== A0A5F7ZA98 – Ig-like domain-containing protein in Macaca mulatta ==

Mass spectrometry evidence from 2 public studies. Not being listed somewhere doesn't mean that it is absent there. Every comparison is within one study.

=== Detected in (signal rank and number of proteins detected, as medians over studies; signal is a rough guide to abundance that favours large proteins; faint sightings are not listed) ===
- seminal plasma	#630 of 1600 (1 study)

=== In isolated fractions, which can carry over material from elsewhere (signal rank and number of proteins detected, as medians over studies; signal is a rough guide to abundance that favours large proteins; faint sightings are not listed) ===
- amniotic fluid, depleted of abundant proteins	#290 of 1300 (1 study)

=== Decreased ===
- albumin-depleted amniotic fluid from pregnant rhesus macaques | gestation day 110 vs day 85 | 1.9-fold (n=7)
- albumin-depleted amniotic fluid from pregnant rhesus macaques | gestation day 135 vs day 85 | 1.9-fold (n=7)